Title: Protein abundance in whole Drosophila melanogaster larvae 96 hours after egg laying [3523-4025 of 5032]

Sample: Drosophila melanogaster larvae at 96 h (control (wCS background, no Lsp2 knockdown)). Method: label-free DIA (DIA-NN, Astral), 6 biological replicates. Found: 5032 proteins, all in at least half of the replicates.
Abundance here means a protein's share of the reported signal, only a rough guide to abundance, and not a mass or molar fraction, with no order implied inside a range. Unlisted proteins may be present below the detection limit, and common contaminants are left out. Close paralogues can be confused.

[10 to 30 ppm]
gene_name	description
152078_at	glutaryl-CoA dehydrogenase (ETF)
Aatf	Protein Aatf
Abca3	ATP binding cassette subfamily A, isoform C
Ack	Activated Cdc42 kinase Ack
Acox57D-p	Acyl-coenzyme A oxidase
Ada	Adenosine deaminase-like protein
Adck1	AarF domain-containing kinase 1
Adck5	AarF domain containing kinase 5, isoform A
Aduk	Serine/threonine-protein kinase ULK3
Alg1	ALG1, chitobiosyldiphosphodolichol beta-mannosyltransferase
Alk	Anaplastic lymphoma kinase, isoform A
Alp12	alkaline phosphatase
Ama	Protein amalgam
Amacr	Alpha-methylacyl-CoA racemase, isoform A
anon-WO0118547.268	LD19311p
anon-WO0153538.32	Uncharacterized protein, isoform A
anon2A5	RE28913p
aPKC	Atypical protein kinase C
APP-BP1	Nedd8-activating enzyme E1 regulatory subunit
Ar7	FI19917p1
Arc2	Activity-regulated cytoskeleton associated protein 2
Arpc4	Actin-related protein 2/3 complex subunit 4
Art3	Arginine methyltransferase 3, isoform B
Art4	Probable histone-arginine methyltransferase CARMER
aurB	Aurora kinase B
ball	Nucleosomal histone kinase 1
baz	Bazooka, isoform A
BcDNA.LD23634	BcDNA.LD23634
BcDNA:LD22339	5'-deoxynucleotidase HDDC2
BcDNA:LP07417	LP07417p
BcDNA:RE12890	RE12890p
BcDNA:RE30174	CG16985 protein
BcDNA:SD10385	Solute carrier family 66 member 2
Bcs1	Mitochondrial chaperone BCS1
be	Ben, isoform C
BEST:LD39762	LD41638p
Bmcp	Mitochondrial uncoupling protein Bmcp
BORCS7	BLOC-1-related complex subunit 7
Bulli	Regulator of MON1-CCZ1 complex
C3G	Guanine nucleotide-releasing factor 2
cactin	Splicing factor Cactin
Caper	Caper, isoform A
casp	Caspar, isoform C
Cbl	E3 ubiquitin-protein ligase CBL
CC4	LD36501p
Ccdc6	LD23434p
Cda5	Chitin deacetylase-like 5, isoform B
cdm	Importin-13
CG10038	FAM172 family protein homolog CG10038
CG11005	LD44221p
CG11572	Uncharacterized protein, isoform B
CG11740	RE08932p
CG11945	FI03658p
CG12206	Glutaredoxin domain-containing cysteine-rich protein CG12206
CG13665	CHK kinase-like domain-containing protein
CG13768	Uncharacterized protein, isoform B
CG14100	rRNA methyltransferase 3, mitochondrial
CG15774	FI04818p
CG1672	phospholipase A2
cg17026	Inositol-1-monophosphatase
CG17467	Uncharacterized protein, isoform C
CG2396	FI03455p
CG2691	RRP12-like protein
CG30491;CG30495	NADP-retinol dehydrogenase
CG31145	Extracellular serine/threonine protein CG31145
CG3224	Zinc finger protein 593 homolog
CG32486	Zinc finger TRAF-type-containing protein 1 homolog
CG32669	Putative sodium-dependent multivitamin transporter
CG3434	Queuine tRNA-ribosyltransferase accessory subunit 2
CG3950	Uncharacterized protein, isoform T
CG6153	PITH domain-containing protein CG6153
CG6550	Threonylcarbamoyladenosine tRNA methylthiotransferase
CG6621	Tetratricopeptide repeat protein 14 homolog
CG7866	LD17744p1
CG8135	LMBR1 domain-containing protein 2 homolog
CG9545	LP11564p
Cog4	Conserved oligomeric Golgi complex subunit 4
Cog8	Conserved oligomeric Golgi complex subunit 8
Coq4	Ubiquinone biosynthesis protein COQ4 homolog, mitochondrial
Cpsf100	Probable cleavage and polyadenylation specificity factor subunit 2
Cpsf160	Cleavage and polyadenylation specificity factor subunit 1
crp	Activator protein 4
csw	Tyrosine-protein phosphatase corkscrew
CT18477	GH08155p
Ctns	Cystinosin
cv	Crossveinless
Cyp12b2	Probable cytochrome P450 12b2, mitochondrial
Cyp305a1	Probable cytochrome P450 305a1
Cyp4d8	Cytochrome P450 4d8
Cyp6a20	Probable cytochrome P450 6a20
cyri	GH09096p
Dab	Disabled, isoform F
Damm	Daydream
Ddc	Aromatic-L-amino-acid decarboxylase
Dmc1	Uncharacterized protein, isoform A
Dmel\CG10051	FXNA-like protease
Dmel\CG10171	Transmembrane protein 19
Dmel\CG10512	Uncharacterized protein, isoform A
Dmel\CG10600	Uncharacterized protein, isoform A
Dmel\CG10631	Uncharacterized protein
Dmel\CG10809	Ankyrin repeat domain-containing protein 54
Dmel\CG10898	LD28119p
Dmel\CG10914	RE23670p
Dmel\CG10916	LD46221p
Dmel\CG11095	LP09908p
Dmel\CG11279	GEO07182p1
Dmel\CG11444	GM14292p
Dmel\CG11858	Peptidyl-prolyl cis-trans isomerase
Dmel\CG12320	Protein AAR2 homolog
Dmel\CG12355	Uncharacterized protein, isoform B
Dmel\CG12581	FI19613p1
Dmel\CG1275	Uncharacterized protein, isoform D
Dmel\CG12974	RE38102p
Dmel\CG13018	Cytochrome c oxidase assembly factor 5
Dmel\CG13492	DUF753 domain-containing protein
Dmel\CG14275	GEO08095p1
Dmel\CG14572	RE29678p
Dmel\CG14985	FI11682p
Dmel\CG15111	Uncharacterized protein, isoform A
Dmel\CG15445	LD38858p
Dmel\CG15602	IP09819p
Dmel\CG15653	FI16623p1
Dmel\CG16721	LD23868p
Dmel\CG17134	RE02351p
Dmel\CG17272	Myosin-2 essential light chain
Dmel\CG17327	peptidyl-tRNA hydrolase
Dmel\CG1737	FI19420p1
Dmel\CG17816	Nuclear protein MDM1
Dmel\CG17855	IP09645p
Dmel\CG17996	COX assembly mitochondrial protein
Dmel\CG18542	LD18367p
Dmel\CG18765	IP10846p
Dmel\CG2187	Uncharacterized protein D3-100EF
Dmel\CG2201	RE24176p
Dmel\CG2698	Uncharacterized protein, isoform D
Dmel\CG2701	EG:95B7.9 protein
Dmel\CG2926	PHD and RING finger domain-containing protein 1
Dmel\CG30094	RE31204p
Dmel\CG3198	RH42690p
Dmel\CG32638	FI19011p1
Dmel\CG33965	RT07682p
Dmel\CG34117	Protein FMC1 homolog
Dmel\CG3842	GH10714p
Dmel\CG3868	Uncharacterized protein
Dmel\CG4020	Fatty acyl-CoA reductase
Dmel\CG4036	Uncharacterized protein, isoform A
Dmel\CG4041	LD42868p
Dmel\CG42361	Uncharacterized protein
Dmel\CG42380	GH02741p3
Dmel\CG4291	FI17537p1
Dmel\CG4293	Uncharacterized protein, isoform E
Dmel\CG4338	18S rRNA aminocarboxypropyltransferase
Dmel\CG4554	Uncharacterized protein
Dmel\CG4853	FI05912p
Dmel\CG5567	Glycerol-3-phosphate phosphatase
Dmel\CG5612	RH40246p
Dmel\CG6144	LD37206p
Dmel\CG6225	RE14195p
Dmel\CG6295	RE23868p
Dmel\CG6454	Uncharacterized protein, isoform C
Dmel\CG6479	Uncharacterized protein, isoform C
Dmel\CG6686	LD23187p
Dmel\CG7409	CG7409
Dmel\CG7453	Uncharacterized protein
Dmel\CG7488	GTPase Era, mitochondrial
Dmel\CG7728	LD38375p
Dmel\CG7739	RE36966p
Dmel\CG7810	LD46912p
Dmel\CG7889	FI07229p
Dmel\CG7974	GM02612p
Dmel\CG8043	GH14121p
Dmel\CG8298	glycerol kinase
Dmel\CG8927	Uncharacterized protein, isoform C
Dmel\CG9018	Uncharacterized protein, isoform A
Dmel\CG9915	Uncharacterized protein, isoform B
DnaJ-H	DnaJ homolog, isoform C
dom	Helicase domino
dor	Vacuolar protein sorting-associated protein 18 homolog
Dph2	2-(3-amino-3-carboxypropyl)histidine synthase subunit 2
DS03431.1	Transporter
Dus3	tRNA-dihydrouridine(47) synthase
Eato	Engulfment ABC transporter in the ovary, isoform B
EG:39E1.2	Protein KTI12 homolog
EG:BACR42I17.2	EG:BACR42I17.2 protein
egr	Tumor necrosis factor family member eiger
elav	Protein elav
enc	Encore, isoform E
enok	histone acetyltransferase
EP(2)2054	Uncharacterized protein, isoform B
Epac	Exchange protein directly activated by cAMP, isoform E
Eph	receptor protein-tyrosine kinase
et	Eye transformer, isoform C
exu	Maternal protein exuperantia
fab1	Putative 1-phosphatidylinositol 3-phosphate 5-kinase
FBXL8	FI05230p
FER	Tyrosine-protein kinase Fer
Fntb	Protein farnesyltransferase subunit beta
fray	non-specific serine/threonine protein kinase
frc	UDP-sugar transporter UST74c
fs(1)h	Homeotic protein female sterile
FucTB	Alpha-(1,3)-fucosyltransferase B
Fur2	Furin 2, isoform I
fzr	Fizzy-related, isoform A
GlcAT-I	Galactosylgalactosylxylosylprotein 3-beta-glucuronosyltransferase I
Gle1	mRNA export factor Gle1
glu	Structural maintenance of chromosomes protein
Gmppb	Mannose-1-phosphate guanylyltransferase catalytic subunit beta
gny	Probable dolichyl pyrophosphate Man9GlcNAc2 alpha-1,3-glucosyltransferase
Graf	Rho GTPase-activating protein Graf
grass	Serine protease grass
grh	Protein grainyhead
GstD10	Glutathione S transferase D10, isoform A
GstD6	Glutathione S-transferase D6
GstE5	Glutathione S transferase E5
GXIVsPLA2	GXIVsPLA2, isoform A
HDC06631	Peptidase S1 domain-containing protein
Heatr5	HEAT repeat-containing protein 5A
hep	Dual specificity mitogen-activated protein kinase kinase hemipterous
hoip	NHP2-like protein 1 homolog
holn1	CD2 antigen cytoplasmic tail-binding protein 2 homolog
hyx	Hyrax
i207	FI20216p1
Idgf1	Chitinase-like protein Idgf1
Iml1	GATOR complex protein Iml1
Impbeta11	Importin beta11
Incenp	Inner centromere protein, isoform A
IntS6	Integrator complex subunit 6
IntS8	Integrator complex subunit 8
Inx3	Innexin inx3
Iqsec	FI21420p1
Irbp18	GEO08928p1
Ire1	non-specific serine/threonine protein kinase
Isha	Insulator su(Hw) mRNA adaptor, isoform B
Jhbp3	Juvenile hormone binding protein 3, isoform A
jp	GH28348p
Khk	RE49431p
knk	Knickkopf
l(2)34Fd	Nucleolar protein 10
l(3)72Dn	Lethal (3) 72Dn, isoform B
l(3)76BDm	FI18195p1
lace	serine C-palmitoyltransferase
Larp7	La-related protein 7
Las	Lipoyl synthase, mitochondrial
Lerp	Lysosomal enzyme receptor protein, isoform E
lincRNA.S5087	Uncharacterized protein, isoform A
Lk6	non-specific serine/threonine protein kinase
lola	Longitudinals lacking protein, isoforms J/P/Q/S/Z
LP06294.5prime	LP17136p
LpR1	Lipophorin receptor 1, isoform P
M1BP	LD30467p
Mal-A4	alpha-glucosidase
Mcm5	DNA replication licensing factor Mcm5
Mcm6	DNA replication licensing factor Mcm6
Mct1	EG:103B4.3 protein
Mdr65	Multidrug resistance protein homolog 65
Mec2	Mec2
MED20	Mediator of RNA polymerase II transcription subunit 20
MED23	Mediator of RNA polymerase II transcription subunit 23
meep	Meep
mei-P26	Protein meiotic P26
meigo	Solute carrier family 35 member B1 homolog
mfrn	Mitoferrin
MFS12	Putative inorganic phosphate cotransporter
Mia40	GEO12235p1
Mical	[F-actin]-monooxygenase Mical
MICAL-like	LD45758p
Miga	Mitoguardin
mip40	LD06557p
Mipp2	Multiple inositol polyphosphate phosphatase 1
mnb	Serine/threonine-protein kinase minibrain
Mnn1	Menin
mRpL23	Large ribosomal subunit protein uL23m
mRpL4	Large ribosomal subunit protein uL4m
mRpS2	Mitochondrial ribosomal protein S2
mst	Protein misato
Mtmr6	Phosphatidylinositol-3-phosphate phosphatase
MTPAP	Poly(A) RNA polymerase, mitochondrial
mtTFB2	Dimethyladenosine transferase 2, mitochondrial
Mys45A	Protein SDA1 homolog
nAChRbeta3	Nicotinic acetylcholine receptor beta 3 (Dbeta3) subunit
Nak	non-specific serine/threonine protein kinase
Nasp	Nuclear autoantigenic sperm protein homolog
ND-B14.5B	NADH dehydrogenase [ubiquinone] 1 subunit C2
nej	histone acetyltransferase
Nelf-E	Negative elongation factor E
Nmd3	60S ribosomal export protein NMD3
NM_140022.1	Ubiquitin-protein ligase E3B
Nop17l	Protein kintoun
Nox	NADPH oxidase, isoform C
Npc2c	Niemann-Pick type C-2c
numb	Protein numb
Nup153	Nuclear pore complex protein Nup153
Nup160	Nuclear pore complex protein Nup160 homolog
Oatp33Ea	Solute carrier organic anion transporter family member
ORE-8	GH20226p
osa	Trithorax group protein osa
osy	Oskyddad, isoform A
oxt	Xylosyltransferase oxt
p38c	Putative mitogen-activated protein kinase 14C
Patronin	Patronin, isoform O
pch2	LD24646p
pcm	5'-3' exoribonuclease 1
Pcmt	Protein-L-isoaspartate(D-aspartate) O-methyltransferase
Pde8	High affinity cAMP-specific and IBMX-insensitive 3',5'-cyclic phosphodiesterase 8
peg	Protein pegasus
PF1	PHD finger protein 12
Pgant9	Putative polypeptide N-acetylgalactosaminyltransferase 9
Picot	Putative inorganic phosphate cotransporter
Pkg21D	cGMP-dependent protein kinase, isozyme 1
PlexB	Plexin-B
Pngl	Peptide-N(4)-(N-acetyl-beta-glucosaminyl)asparagine amidase
Pnn	Pinin, isoform B
Polr1C	DNA-directed RNA polymerases I and III subunit RPAC1
Polr1E	LD14127p
Pop1	FI18256p1
Prosalpha2	Proteasome subunit alpha type-2
Prp16	RNA helicase
Prp3	Precursor RNA processing 3, isoform A
psidin	Phagocyte signaling-impaired protein
Pvf1	PDGF-and VEGF-related factor 1, isoform B
px	Plexus, isoform A
pyd	Polychaetoid, isoform O
R5_2R:11947059..11948303	LD33689p
Rab3GAP1	Rab3 GTPase-activating protein catalytic subunit
RabGGTa	Geranylgeranyl transferase type-2 subunit alpha
rad50	DNA repair protein RAD50
Ranbp16	Ran-binding protein 16
raskol	Raskol, isoform A
Rcd-1	CCR4-NOT transcription complex subunit 9
Rcd5	GH01794p
rdgB	Retinal degeneration B, isoform I
red	LD22649p
Rep	Rab proteins geranylgeranyltransferase component A
Rfc37	Replication factor C subunit 2
Rga	Regulator of gene activity
RhoGAP18B	Rho GTPase activating protein at 18B, isoform C
Rilpl	RILP-like protein homolog
Rim2	Mitochondrial carrier protein Rim2
Rlip	RalA-binding protein 1
RNaseX25	Ribonuclease X25
RpL38	Large ribosomal subunit protein eL38
Rpp30	GH06023p
RpS5b	Small ribosomal subunit protein uS7B
Rrp47	Nuclear nucleic acid-binding protein C1D
Rrp7	LD29822p
Rtf1	RNA polymerase-associated protein Rtf1
Rtn4ip1	NAD(P)H oxidoreductase RTN4IP1, mitochondrial
ry	Xanthine dehydrogenase
SA1	LD34181p
sbr	Nuclear RNA export factor 1
scaf6	LD21442p
scra	Anillin
SD09067p	DUF2428 domain-containing protein
Sema1b	MIP07328p
Set1	Histone-lysine N-methyltransferase SETD1
Sf3b6	Splicing factor 3B subunit 6
Sgs3	Salivary glue protein Sgs-3
SIDL	Trafficking protein particle complex subunit 10
sl	1-phosphatidylinositol 4,5-bisphosphate phosphodiesterase gamma
SLC5A11	GH19970p
sle	Protein slender lobes
slmo	Protein slowmo
smash	Smallish, isoform M
SMC3	Structural maintenance of chromosomes protein
Smn	Survival motor neuron protein
SmydA-1	GH11294p
snama	Something that sticks like glue, isoform A
Snoo	Sno oncogene, isoform B
Snr1	GH08712p
Snx21	Sorting nexin 21, isoform B
snz	FI21262p1
Sodh2	Sorbitol dehydrogenase
spag	RNA polymerase II-associated protein 3
Spn42Dc	Serpin 42Dc, isoform A
spoon	RE73736p
Sps2	Selenide, water dikinase 2
Spt6	Transcription elongation factor SPT6
spz	Protein spaetzle
stc	Protein shuttle craft
step	MIP16918p
strat	Guanine nucleotide exchange factor MSS4 homolog
su(f)	Protein suppressor of forked
superdeath	Aminopeptidase
Syf2	Pre-mRNA-splicing factor Syf2
Taf3	TBP-associated factor 3
Tango4	Pleiotropic regulator 1
Targ2	GH17661p
Tbc1d15-17	TBC1 domain family member 15
Tbcc	LD34582p
Tbcd	Tubulin-specific chaperone D
Tcs3	Probable tRNA N6-adenosine threonylcarbamoyltransferase
Ten-m	Teneurin-m
Tes	Testin
tko	Small ribosomal subunit protein uS12m
Tmem126	Transmembrane protein 126
Tmem43	Transmembrane protein 43 homolog
tnc	Tenectin isoform 1
Tnpo-SR	Transportin-3
Tpc1	Mitochondrial thiamine pyrophosphate carrier
tral	Trailer hitch, isoform C
Trf2	TATA box-binding protein-like 1
Trm1	tRNA (guanine(26)-N(2))-dimethyltransferase
TrpRS-m	tryptophan--tRNA ligase
Tsc1	LD23779p
Uaf1	WD repeat-containing protein 48 homolog
Ube4A	Ubiquitin conjugation factor E4 A
Ugt35E1	UDP-glucuronosyltransferase
Ugt49B2	UDP-glucuronosyltransferase
Ulp1	GH15225p
Usp8	Ubiquitin carboxyl-terminal hydrolase
VAChT	Vesicular acetylcholine transporter
vanin-like	Vanin-like protein 1
Vta1	Vacuolar protein sorting-associated protein VTA1 homolog
wap	DDB1- and CUL4-associated factor 7
wat	Fatty acyl-CoA reductase wat
wde	BcDNA.LD26050
wfs1	Wolframin
wun	Wunen, isoform C
xmas	Protein xmas
yellow-e2	Bee-milk protein
yellow-f2	L-dopachrome tautomerase yellow-f2
ZnT49B	Proton-coupled zinc antiporter SLC30A9, mitochondrial

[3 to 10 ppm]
symbol	description
anon-EST:Posey66	Uncharacterized protein, isoform B
AP-1sigma	AP complex subunit sigma
Asap	ArfGAP with SH3 domain, ANK repeat and PH domain-containing protein
Atg17	Autophagy-related 17, isoform B
aus	Argus, isoform B
Bap60	Brahma-associated protein of 60 kDa
BcDNA:AT13539	AT13539p
BcDNA:GH02340	FI03949p
BcDNA:RE70748	Uncharacterized protein
beag	Beag
brat	Protein brain tumor
bys	Bystin
Cad74A	Cadherin 74A, isoform A
Catsup	Protein catecholamines up
cDIP	Common Dpr-interacting protein
Ced-12	Ced-12
cg12493	Uncharacterized protein, isoform B
CG31957	Probable RNA-binding protein EIF1AD
CG5100	LD41948p
CG6693	J domain-containing protein CG6693
CG8611	Probable ATP-dependent RNA helicase CG8611
CG9865(uORF1)	GH02741p1
CG9951	Coiled-coil domain-containing protein 22 homolog
Ctu2	Cytoplasmic tRNA 2-thiolation protein 2
Cyp311a1	Probable cytochrome P450 311a1
Dark	Apoptosome protein Dark
Dcr-1	Endoribonuclease Dcr-1
DIP2	Disco-interacting protein 2
DMAP1	DNA methyltransferase 1-associated protein 1
Dmel\CG10911	RE12410p
Dmel\CG12134	WD repeat-containing protein 89
Dmel\CG1246	RE02644p
Dmel\CG13917	GH15728p
Dmel\CG14120	DNA/RNA non-specific endonuclease domain-containing protein
Dmel\CG14277	Uncharacterized protein, isoform A
Dmel\CG14820	Zinc carboxypeptidase A 1
Dmel\CG31664	Uncharacterized protein, isoform E
Dmel\CG9147	Uncharacterized protein, isoform A
Dmel\CG9616	Serine protease gd N-terminal domain-containing protein
Dmel\CG9664	Uncharacterized protein, isoform D
E2f2	Transcription factor E2F2
EG:171D11.2	LD18126p
FBpp0074674	FI21813p1
GCC88	GRIP and coiled-coil domain containing 88 kDa
Gs1l	Probable pseudouridine-5'-phosphatase
Hayan	Serine protease Hayan
imd	Protein immune deficiency
Ipk2	Kinase
jub	LIM domain-containing protein jub
LUBEL	E3 ubiquitin-protein ligase lubel
MEP-1	MEP-1, isoform A
MICU1	Calcium uptake protein 1 homolog, mitochondrial
mio	GATOR2 complex protein Mio
Mmp1	Matrix metalloproteinase 1, isoform E
MnM	Myomesin and myosin binding protein
Mnr	GH09530p
Not3	CCR4-NOT transcription complex subunit 3, isoform A
Nrx-1	Neurexin 1
osi	Electron transfer flavoprotein regulatory factor 1 homolog
p8	RH17958p
Pcif1	FI17508p1
Pez	Pez, isoform A
pot	GH09980p
Prp38	Pre-mRNA-splicing factor 38
Pus10	Putative tRNA pseudouridine synthase Pus10
r2d2	LD06392p
Rabex-5	Rabaptin-5-associated exchange factor for Rab5
RnrS	Ribonucleoside-diphosphate reductase subunit M2
Rrp42	Ribosomal RNA-processing protein 42
Sgs8	Salivary glue protein Sgs-8
Shc	DShc protein
Slip1	Slo-interacting protein 1
Smurf	E3 ubiquitin-protein ligase Smurf1
SREBP	LP12374p
Srg1	GEO12018p1
Sry-delta	Serendipity locus protein delta
Su(var)2-10	Suppressor of variegation 2-10, isoform I
Trs23	Trafficking protein particle complex subunit
Wdr92	Dynein axonemal assembly factor 10
Whamy	WHAMM and JMY related, isoform D
Zip99C	Zinc transporter ZIP13 homolog